ZMO0208, GCN5-related N-acetyltransferase in Zymomonas mobilis

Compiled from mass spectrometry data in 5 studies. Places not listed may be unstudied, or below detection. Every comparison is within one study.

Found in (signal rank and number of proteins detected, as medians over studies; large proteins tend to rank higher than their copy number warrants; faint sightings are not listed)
cultured cells	no. 1100 of 1600 (3 studies, 920 to 1100)

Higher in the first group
oxygen exposure for 15 min vs anaerobic time zero [Zymomonas mobilis ZM4 cultures in minimal glucose medium]: 1.7× (n=3)
aerobic vs anaerobic growth, rich medium, growth phase [Zymomonas mobilis ZM4 cells grown in rich medium with glucose]: 6.2× (n=3)
15 mM NH4Cl added for 60 min vs N2-fixing control without ammonium [anaerobic minimal-medium cultures of Zymomonas mobilis ZM4 grown on glucose]: 3.4× (n=2)
15 mM NH4Cl added for 120 min vs N2-fixing control without ammonium [anaerobic minimal-medium cultures of Zymomonas mobilis ZM4 grown on glucose]: 2.3× (n=2)
6 h vs first sample during ammonium-limited shift to N2 fixation [anaerobic minimal-medium cultures of Zymomonas mobilis ZM4 grown on glucose]: 4.4× (n=3)

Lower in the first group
oxygen exposure for 60 min vs anaerobic time zero [Zymomonas mobilis ZM4 cultures in minimal glucose medium]: 2.9× (n=3)
oxygen exposure for 120 min vs anaerobic time zero [Zymomonas mobilis ZM4 cultures in minimal glucose medium]: 1.6× (n=3)
ammonium-limited shift to N2 fixation (1 h) vs ammonium-replete control at 1 h [anaerobic minimal-medium cultures of Zymomonas mobilis ZM4 grown on glucose]: 2× (n=2)
ammonium-limited shift to N2 fixation (2 h) vs ammonium-replete control at 2 h [anaerobic minimal-medium cultures of Zymomonas mobilis ZM4 grown on glucose]: 3× (n=2)